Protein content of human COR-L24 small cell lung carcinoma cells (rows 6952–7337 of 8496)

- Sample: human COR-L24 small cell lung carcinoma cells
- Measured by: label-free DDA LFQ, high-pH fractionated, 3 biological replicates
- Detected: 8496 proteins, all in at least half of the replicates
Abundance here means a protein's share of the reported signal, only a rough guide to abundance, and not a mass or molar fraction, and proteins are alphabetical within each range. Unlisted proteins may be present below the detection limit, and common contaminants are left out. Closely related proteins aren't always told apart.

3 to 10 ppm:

| symbol | name |
| --- | --- |
| ABHD13 | Protein ABHD13 |
| ACD | Adrenocortical dysplasia protein homolog |
| ADARB2 | Double-stranded RNA-specific editase B2 |
| AGTPBP1 | Cytosolic carboxypeptidase 1 |
| ALG12 | Dol-P-Man:Man(7)GlcNAc(2)-PP-Dol alpha-1,6-mannosyltransferase |
| ALKBH3 | Alpha-ketoglutarate-dependent dioxygenase alkB homolog 3 |
| ALKBH4 | Alpha-ketoglutarate-dependent dioxygenase alkB homolog 4 |
| AMBRA1 | Activating molecule in BECN1-regulated autophagy protein 1 |
| ANAPC10 | Anaphase-promoting complex subunit 10 |
| ANKRD27 | Ankyrin repeat domain-containing protein 27 |
| ANKRD52 | Serine/threonine-protein phosphatase 6 regulatory ankyrin repeat subunit C |
| AP5Z1 | AP-5 complex subunit zeta-1 |
| ARAP2 | Arf-GAP with Rho-GAP domain, ANK repeat and PH domain-containing protein 2 |
| ARHGAP11A | Rho GTPase-activating protein 11A |
| BCL7C | B-cell CLL/lymphoma 7 protein family member C |
| BLOC1S4 | Biogenesis of lysosome-related organelles complex 1 subunit 4 |
| BRPF1 | Peregrin |
| C15orf61 | Uncharacterized protein C15orf61 |
| C19orf53 | Leydig cell tumor 10 kDa protein homolog |
| C1orf52 | UPF0690 protein C1orf52 |
| C3orf38 | Uncharacterized protein C3orf38 |
| C6orf47 | Uncharacterized protein C6orf47 |
| CD82 | CD82 antigen |
| CDH12 | Cadherin-12 |
| CDKN1C | Cyclin-dependent kinase inhibitor 1C |
| CDR2L | Cerebellar degeneration-related protein 2-like |
| CEP63 | Centrosomal protein of 63 kDa |
| CNTLN | Centlein |
| CRPPA | D-ribitol-5-phosphate cytidylyltransferase |
| CRYAB | Alpha-crystallin B chain |
| CYP26B1 | Cytochrome P450 26B1 |
| DACT1 | Dapper homolog 1 |
| DDA1 | DET1- and DDB1-associated protein 1 |
| DHX32 | Putative pre-mRNA-splicing factor ATP-dependent RNA helicase DHX32 |
| DRAM2 | DNA damage-regulated autophagy modulator protein 2 |
| E2F3 | Transcription factor E2F3 |
| E2F6 | Transcription factor E2F6 |
| EDEM2 | ER degradation-enhancing alpha-mannosidase-like protein 2 |
| EFCAB7 | EF-hand calcium-binding domain-containing protein 7 |
| ENTPD4 | Ectonucleoside triphosphate diphosphohydrolase 4 |
| EPHB3 | Ephrin type-B receptor 3 |
| ESCO1 | N-acetyltransferase ESCO1 |
| ESRRA | Steroid hormone receptor ERR1 |
| ESRRG | Estrogen-related receptor gamma |
| FAM161A | Protein FAM161A |
| FAM3A | Protein FAM3A |
| FBXO38 | F-box only protein 38 |
| FCHO1 | F-BAR domain only protein 1 |
| FCHSD1 | F-BAR and double SH3 domains protein 1 |
| FDX2 | Ferredoxin-2, mitochondrial |
| FEM1B | Protein fem-1 homolog B |
| FHIT | Bis(5'-adenosyl)-triphosphatase |
| FIRRM | FIGNL1-interacting regulator of recombination and mitosis |
| FKBP7 | Peptidyl-prolyl cis-trans isomerase FKBP7 |
| FMC1 | Protein FMC1 homolog |
| GATAD1 | GATA zinc finger domain-containing protein 1 |
| GATC | Glutamyl-tRNA(Gln) amidotransferase subunit C, mitochondrial |
| GATM | Glycine amidinotransferase, mitochondrial |
| GEMIN7 | Gem-associated protein 7 |
| GNPTAB | N-acetylglucosamine-1-phosphotransferase subunits alpha/beta |
| GOLGA1 | Golgin subfamily A member 1 |
| GPATCH4 | G patch domain-containing protein 4 |
| GPN1 | GPN-loop GTPase 1 |
| GRAMD2B | GRAM domain-containing protein 2B |
| GRB10 | Growth factor receptor-bound protein 10 |
| GTPBP2 | GTP-binding protein 2 |
| HDAC8 | Histone deacetylase 8 |
| HSPBAP1 | HSPB1-associated protein 1 |
| HYCC2 | Hyccin 2 |
| IFT80 | Intraflagellar transport protein 80 homolog |
| ILRUN | Protein ILRUN |
| ISG20L2 | Interferon-stimulated 20 kDa exonuclease-like 2 |
| ITGA4 | Integrin alpha-4 |
| JADE3 | Protein Jade-3 |
| KHDRBS2 | KH domain-containing, RNA-binding, signal transduction-associated protein 2 |
| KRIT1 | Krev interaction trapped protein 1 |
| L3MBTL2 | Lethal(3)malignant brain tumor-like protein 2 |
| LATS1 | Serine/threonine-protein kinase LATS1 |
| LIPE | Hormone-sensitive lipase |
| LNX2 | Ligand of Numb protein X 2 |
| LRIF1 | Ligand-dependent nuclear receptor-interacting factor 1 |
| LRRC14 | Leucine-rich repeat-containing protein 14 |
| LRRC38 | Leucine-rich repeat-containing protein 38 |
| LTBP4 | Latent-transforming growth factor beta-binding protein 4 |
| LUZP1 | Leucine zipper protein 1 |
| LY6H | Lymphocyte antigen 6H |
| MAD2L1BP | MAD2L1-binding protein |
| MBLAC1 | Metallo-beta-lactamase domain-containing protein 1 |
| MCL1 | Induced myeloid leukemia cell differentiation protein Mcl-1 |
| MFSD12 | Major facilitator superfamily domain-containing protein 12 |
| MFSD4B | Sodium-dependent glucose transporter 1 |
| MGAT4A | Alpha-1,3-mannosyl-glycoprotein 4-beta-N-acetylglucosaminyltransferase A |
| MPLKIP | M-phase-specific PLK1-interacting protein |
| MRPL51 | Large ribosomal subunit protein mL51 |
| MTFMT | Methionyl-tRNA formyltransferase, mitochondrial |
| MTIF3 | Translation initiation factor IF-3, mitochondrial |
| MTM1 | Myotubularin |
| MTNAP1 | Mitochondrial nucleoid-associated protein 1 |
| MYO10 | Unconventional myosin-X |
| MYO9A | Unconventional myosin-IXa |
| NAGLU | Alpha-N-acetylglucosaminidase |
| NAP1L5 | Nucleosome assembly protein 1-like 5 |
| NCALD | Neurocalcin-delta |
| NDUFAB1 | Acyl carrier protein, mitochondrial |
| NEURL1 | E3 ubiquitin-protein ligase NEURL1 |
| NFKBIE | NF-kappa-B inhibitor epsilon |
| NKD2 | Protein naked cuticle homolog 2 |
| NLGN1 | Neuroligin-1 |
| NRBP2 | Nuclear receptor-binding protein 2 |
| NRSN1 | Neurensin-1 |
| OLFM3 | Noelin-3 |
| OSTC | Oligosaccharyltransferase complex subunit OSTC |
| PARP4 | Protein mono-ADP-ribosyltransferase PARP4 |
| PCSK5 | Proprotein convertase subtilisin/kexin type 5 |
| PDCD7 | Programmed cell death protein 7 |
| PDP2 | [Pyruvate dehydrogenase [acetyl-transferring]]-phosphatase 2, mitochondrial |
| PET117 | Protein PET117 homolog, mitochondrial |
| PFKFB4 | 6-phosphofructo-2-kinase/fructose-2,6-bisphosphatase 4 |
| PGGT1B | Geranylgeranyl transferase type-1 subunit beta |
| PHACTR4 | Phosphatase and actin regulator 4 |
| PKIA | cAMP-dependent protein kinase inhibitor alpha |
| PLD2 | Phospholipase D2 |
| PLGRKT | Plasminogen receptor (KT) |
| PMM1 | Phosphomannomutase 1 |
| PPP1R12C | Protein phosphatase 1 regulatory subunit 12C |
| PPP1R15B | Protein phosphatase 1 regulatory subunit 15B |
| PRDM15 | PR domain zinc finger protein 15 |
| PTEN | Phosphatidylinositol 3,4,5-trisphosphate 3-phosphatase and dual-specificity protein phosphatase PTEN |
| PTGS1 | Prostaglandin G/H synthase 1 |
| PTOV1 | Prostate tumor-overexpressed gene 1 protein |
| PTPRZ1 | Receptor-type tyrosine-protein phosphatase zeta |
| PUS3 | tRNA pseudouridine(38/39) synthase |
| PXK | PX domain-containing protein kinase-like protein |
| QPCTL | Glutaminyl-peptide cyclotransferase-like protein |
| R3HCC1L | Coiled-coil domain-containing protein R3HCC1L |
| RAB11FIP2 | Rab11 family-interacting protein 2 |
| RAB43 | Ras-related protein Rab-43 |
| RASAL1 | RasGAP-activating-like protein 1 |
| RBL2 | Retinoblastoma-like protein 2 |
| RGS12 | Regulator of G-protein signaling 12 |
| RNASEH1 | Ribonuclease H1 |
| RNF10 | E3 ubiquitin-protein ligase RNF10 |
| RNF122 | RING finger protein 122 |
| RNF169 | E3 ubiquitin-protein ligase RNF169 |
| RSAD1 | Radical S-adenosyl methionine domain-containing protein 1, mitochondrial |
| RUBCN | Run domain Beclin-1-interacting and cysteine-rich domain-containing protein |
| RYBP | RING1 and YY1-binding protein |
| SAP30L | Histone deacetylase complex subunit SAP30L |
| SBF2 | Myotubularin-related protein 13 |
| SDHAF4 | Succinate dehydrogenase assembly factor 4, mitochondrial |
| SEMA4F | Semaphorin-4F |
| SH3KBP1 | SH3 domain-containing kinase-binding protein 1 |
| SHISA7 | Protein shisa-7 |
| SHOX2/SHOX | Short stature homeobox protein 2 |
| SHQ1 | Protein SHQ1 homolog |
| SLC25A26 | Mitochondrial S-adenosylmethionine carrier protein |
| SLC35E2B/SLC35E2A | Solute carrier family 35 member E2B |
| SLC38A9 | Neutral amino acid transporter 9 |
| SLC6A17 | Sodium-dependent neutral amino acid transporter SLC6A17 |
| SMARCAL1 | SWI/SNF-related matrix-associated actin-dependent regulator of chromatin subfamily A-like protein 1 |
| SMPD3 | Sphingomyelin phosphodiesterase 3 |
| SMTN | Smoothelin |
| SOX2 | Transcription factor SOX-2 |
| SPECC1 | Cytospin-B |
| SPOUT1 | 28S rRNA (uridine-N(3))-methyltransferase |
| STEAP2 | Metalloreductase STEAP2 |
| STXBP4 | Syntaxin-binding protein 4 |
| SURF2 | Surfeit locus protein 2 |
| TBC1D22B | TBC1 domain family member 22B |
| TECPR2 | Tectonin beta-propeller repeat-containing protein 2 |
| TGFB2 | Transforming growth factor beta-2 proprotein |
| THG1L | Probable tRNA(His) guanylyltransferase |
| TIMP3 | Metalloproteinase inhibitor 3 |
| TMEFF1 | Tomoregulin-1 |
| TMEM231 | Transmembrane protein 231 |
| TMEM41A | Transmembrane protein 41A |
| TMEM51 | Transmembrane protein 51 |
| TMEM9 | Proton-transporting V-type ATPase complex assembly regulator TMEM9 |
| TPCN1 | Two pore channel protein 1 |
| TRMT13 | tRNA:m(4)X modification enzyme TRM13 homolog |
| TSEN54 | tRNA-splicing endonuclease subunit Sen54 |
| TSKU | Tsukushi |
| TSPAN9 | Tetraspanin-9 |
| TTC9 | Tetratricopeptide repeat protein 9A |
| TWSG1 | Twisted gastrulation protein homolog 1 |
| UBIAD1 | UbiA prenyltransferase domain-containing protein 1 |
| USP6NL | USP6 N-terminal-like protein |
| VASN | Vasorin |
| WBP4 | WW domain-binding protein 4 |
| WWC3 | Protein WWC3 |
| XYLT2 | Xylosyltransferase 2 |
| ZHX1 | Zinc fingers and homeoboxes protein 1 |
| ZKSCAN8 | Zinc finger protein with KRAB and SCAN domains 8 |
| ZNF703 | Zinc finger protein 703 |
| ZNF740 | Zinc finger protein 740 |
| ZNF770 | Zinc finger protein 770 |

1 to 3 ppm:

| gene | name |
| --- | --- |
| ADAMTS14 | A disintegrin and metalloproteinase with thrombospondin motifs 14 |
| AGPAT4 | 1-acyl-sn-glycerol-3-phosphate acyltransferase delta |
| ALKBH8 | tRNA (carboxymethyluridine(34)-5-O)-methyltransferase ALKBH8 |
| ANOS1 | Anosmin-1 |
| ARHGEF26 | Rho guanine nucleotide exchange factor 26 |
| ARHGEF5 | Rho guanine nucleotide exchange factor 5 |
| ARID3A | AT-rich interactive domain-containing protein 3A |
| ARMC5 | Armadillo repeat-containing protein 5 |
| ARRDC1 | Arrestin domain-containing protein 1 |
| ARRDC2 | Arrestin domain-containing protein 2 |
| ATXN7L3B | Ataxin-7-like protein 3B |
| AXIN2 | Axin-2 |
| B9D2 | B9 domain-containing protein 2 |
| BACE2 | Beta-secretase 2 |
| BPIFB1 | BPI fold-containing family B member 1 |
| CAMKK2 | Calcium/calmodulin-dependent protein kinase kinase 2 |
| CBLN1 | Cerebellin-1 |
| CBR4 | 3-oxoacyl-[acyl-carrier-protein] reductase |
| CCDC82 | Coiled-coil domain-containing protein 82 |
| CCNE2 | G1/S-specific cyclin-E2 |
| CD8B | T-cell surface glycoprotein CD8 beta chain |
| CDC123 | Translation initiation factor eIF2 assembly protein |
| CENPK | Centromere protein K |
| CEP170B | Centrosomal protein of 170 kDa protein B |
| CEP68 | Centrosomal protein of 68 kDa |
| CEP95 | Centrosomal protein of 95 kDa |
| CEPT1 | Choline/ethanolaminephosphotransferase 1 |
| CHST10 | Carbohydrate sulfotransferase 10 |
| CHTF8 | Chromosome transmission fidelity protein 8 homolog |
| CLYBL | Citramalyl-CoA lyase, mitochondrial |
| CMC1 | COX assembly mitochondrial protein homolog |
| CNOT8 | CCR4-NOT transcription complex subunit 8 |
| COA7 | Cytochrome c oxidase assembly factor 7 |
| COL13A1 | Collagen alpha-1(XIII) chain |
| CRIPT | Cysteine-rich PDZ-binding protein |
| CSGALNACT1 | Chondroitin sulfate N-acetylgalactosaminyltransferase 1 |
| CUEDC1 | CUE domain-containing protein 1 |
| CWC25 | Pre-mRNA-splicing factor CWC25 homolog |
| CYBRD1 | Plasma membrane ascorbate-dependent reductase CYBRD1 |
| CYP27A1 | Sterol 26-hydroxylase, mitochondrial |
| DCX | Neuronal migration protein doublecortin |
| DEPDC7 | DEP domain-containing protein 7 |
| DNAJC16 | DnaJ homolog subfamily C member 16 |
| DNAL1 | Dynein axonemal light chain 1 |
| DNALI1 | Axonemal dynein light intermediate polypeptide 1 |
| DPP8 | Dipeptidyl peptidase 8 |
| E2F1 | Transcription factor E2F1 |
| EAPP | E2F-associated phosphoprotein |
| EGLN2 | Prolyl hydroxylase EGLN2 |
| ENTPD2 | Ectonucleoside triphosphate diphosphohydrolase 2 |
| ENTPD7 | Ectonucleoside triphosphate diphosphohydrolase 7 |
| EYA3 | Protein phosphatase EYA3 |
| FAIM2 | Protein lifeguard 2 |
| FAM168A | Protein FAM168A |
| FAM171B | Protein FAM171B |
| FASTKD3 | FAST kinase domain-containing protein 3, mitochondrial |
| FBXO45 | F-box/SPRY domain-containing protein 1 |
| FKBPL | FK506-binding protein-like |
| FRMD6 | FERM domain-containing protein 6 |
| GAB2 | GRB2-associated-binding protein 2 |
| GDE1 | Glycerophosphodiester phosphodiesterase 1 |
| GEMIN8 | Gem-associated protein 8 |
| GGNBP2 | Gametogenetin-binding protein 2 |
| GHDC | GH3 domain-containing protein |
| GOLGA7B | Golgin subfamily A member 7B |
| GPN3 | GPN-loop GTPase 3 |
| GPR180 | Integral membrane protein GPR180 |
| GRAMD1C | Protein Aster-C |
| HDAC7 | Histone deacetylase 7 |
| ICA1L | Islet cell autoantigen 1-like protein |
| ICAM5 | Intercellular adhesion molecule 5 |
| IFI30 | Gamma-interferon-inducible lysosomal thiol reductase |
| IKBKB | Inhibitor of nuclear factor kappa-B kinase subunit beta |
| ING2 | Inhibitor of growth protein 2 |
| ING4 | Inhibitor of growth protein 4 |
| ING5 | Inhibitor of growth protein 5 |
| IP6K1 | Inositol hexakisphosphate kinase 1 |
| ISCA1 | Iron-sulfur cluster assembly 1 homolog, mitochondrial |
| ISG20 | Interferon-stimulated gene 20 kDa protein |
| ISL1 | Insulin gene enhancer protein ISL-1 |
| ITGA9 | Integrin alpha-9 |
| KCTD9 | BTB/POZ domain-containing protein KCTD9 |
| KIAA0930 | Uncharacterized protein KIAA0930 |
| KLF16 | Krueppel-like factor 16 |
| KSR2 | Kinase suppressor of Ras 2 |
| LAGE3 | EKC/KEOPS complex subunit LAGE3 |
| LCOR | Ligand-dependent corepressor |
| LDLRAD3 | Low-density lipoprotein receptor class A domain-containing protein 3 |
| LMBR1 | Limb region 1 protein homolog |
| LYSET | Lysosomal enzyme trafficking factor |
| MAGEB1 | Melanoma-associated antigen B1 |
| MBP | Myelin basic protein |
| MCEE | Methylmalonyl-CoA epimerase, mitochondrial |
| MED13 | Mediator of RNA polymerase II transcription subunit 13 |
| MEGF8 | Multiple epidermal growth factor-like domains protein 8 |
| MEIOC | Meiosis-specific coiled-coil domain-containing protein MEIOC |
| METTL17 | Ribosome assembly protein METTL17, mitochondrial |
| MFHAS1 | Malignant fibrous histiocytoma-amplified sequence 1 |
| MGLL | Monoglyceride lipase |
| MMAA | Methylmalonic aciduria type A protein, mitochondrial |
| MMGT1 | ER membrane protein complex subunit 5 |
| MPHOSPH6 | M-phase phosphoprotein 6 |
| NFKBIA | NF-kappa-B inhibitor alpha |
| NOVA1 | RNA-binding protein Nova-1 |
| NPRL3 | GATOR1 complex protein NPRL3 |
| P2RX4 | P2X purinoceptor 4 |
| PANK1 | Pantothenate kinase 1 |
| PBX1 | Pre-B-cell leukemia transcription factor 1 |
| PCDH7 | Protocadherin-7 |
| PCSK6 | Proprotein convertase subtilisin/kexin type 6 |
| PCYT1B | Choline-phosphate cytidylyltransferase B |
| PET100 | Protein PET100 homolog, mitochondrial |
| PGF | Placenta growth factor |
| PHACTR2 | Phosphatase and actin regulator 2 |
| PIGW | Glucosaminyl-phosphatidylinositol-acyltransferase PIGW |
| PKMYT1 | Membrane-associated tyrosine- and threonine-specific cdc2-inhibitory kinase |
| PLA2G7 | Platelet-activating factor acetylhydrolase |
| PLBD1 | Phospholipase B-like 1 |
| PLEKHB2 | Pleckstrin homology domain-containing family B member 2 |
| PLEKHO2 | Pleckstrin homology domain-containing family O member 2 |
| PLPP5 | Phospholipid phosphatase 5 |
| PPDPF | Pancreatic progenitor cell differentiation and proliferation factor |
| PPP2R2D | Serine/threonine-protein phosphatase 2A 55 kDa regulatory subunit B delta isoform |
| PPP4R3B | Serine/threonine-protein phosphatase 4 regulatory subunit 3B |
| PRKCE | Protein kinase C epsilon type |
| PTPRD | Receptor-type tyrosine-protein phosphatase delta |
| PYROXD1 | Pyridine nucleotide-disulfide oxidoreductase domain-containing protein 1 |
| RAP2A | Ras-related protein Rap-2a |
| RBFA | Putative ribosome-binding factor A, mitochondrial |
| RGMB | Repulsive guidance molecule B |
| RIOX2 | Ribosomal oxygenase 2 |
| RLIG1 | RNA ligase 1 |
| RMI2 | RecQ-mediated genome instability protein 2 |
| RNF5 | E3 ubiquitin-protein ligase RNF5 |
| RPAP2 | Putative RNA polymerase II subunit B1 CTD phosphatase RPAP2 |
| SARAF | Store-operated calcium entry-associated regulatory factor |
| SCAP | Sterol regulatory element-binding protein cleavage-activating protein |
| SCO2 | Protein SCO2 homolog, mitochondrial |
| SERPINI1 | Neuroserpin |
| SFR1 | Swi5-dependent recombination DNA repair protein 1 homolog |
| SKA1 | SKA complex subunit 1 |
| SLC12A8 | Solute carrier family 12 member 8 |
| SLC25A33 | Solute carrier family 25 member 33 |
| SLC44A2 | Choline transporter-like protein 2 |
| SLC4A8 | Electroneutral sodium bicarbonate exchanger 1 |
| SLX4 | Structure-specific endonuclease subunit SLX4 |
| SMPDL3B | Acid sphingomyelinase-like phosphodiesterase 3b |
| SNF8 | Vacuolar-sorting protein SNF8 |
| SNX33 | Sorting nexin-33 |
| SP4 | Transcription factor Sp4 |
| SPRY2 | Protein sprouty homolog 2 |
| SRXN1 | Sulfiredoxin-1 |
| SSNA1 | Microtubule nucleation factor SSNA1 |
| STIM2 | Stromal interaction molecule 2 |
| STON1 | Stonin-1 |
| SUPT7L | STAGA complex 65 subunit gamma |
| TAB3 | TGF-beta-activated kinase 1 and MAP3K7-binding protein 3 |
| TAF1C | TATA box-binding protein-associated factor RNA polymerase I subunit C |
| TAF5L | TAF5-like RNA polymerase II p300/CBP-associated factor-associated factor 65 kDa subunit 5L |
| TBC1D30 | TBC1 domain family member 30 |
| TBC1D4 | TBC1 domain family member 4 |
| TBCK | TBC domain-containing protein kinase-like protein |
| TFCP2L1 | Transcription factor CP2-like protein 1 |
| TIMM22 | Mitochondrial import inner membrane translocase subunit Tim22 |
| TLK1 | Serine/threonine-protein kinase tousled-like 1 |
| TMEM104 | Transmembrane protein 104 |
| TMEM161A | Transmembrane protein 161A |
| TMEM177 | Transmembrane protein 177 |
| TMEM238 | Transmembrane protein 238 |
| TMEM62 | Transmembrane protein 62 |
| TRAF3IP1 | TRAF3-interacting protein 1 |
| TSEN2 | tRNA-splicing endonuclease subunit Sen2 |
| TTC3 | E3 ubiquitin-protein ligase TTC3 |
| TTMP | TPA-induced transmembrane protein |
| TUBGCP5 | Gamma-tubulin complex component 5 |
| TULP3 | Tubby-related protein 3 |
| TYW3 | tRNA wybutosine-synthesizing protein 3 homolog |
| UBE2D1 | Ubiquitin-conjugating enzyme E2 D1 |
| UBR3 | E3 ubiquitin-protein ligase UBR3 |
| WASF3 | Actin-binding protein WASF3 |
| WHAMM | WASP homolog-associated protein with actin, membranes and microtubules |
| YPEL5 | Protein yippee-like 5 |
| ZDHHC14 | Palmitoyltransferase ZDHHC14 |
| ZER1 | Protein zer-1 homolog |
| ZFAND1 | AN1-type zinc finger protein 1 |
| ZFAND6 | AN1-type zinc finger protein 6 |
| ZFHX3 | Zinc finger homeobox protein 3 |
| ZFP64 | Zinc finger protein 64 |
| ZMAT4 | Zinc finger matrin-type protein 4 |
| ZNF106 | Zinc finger protein 106 |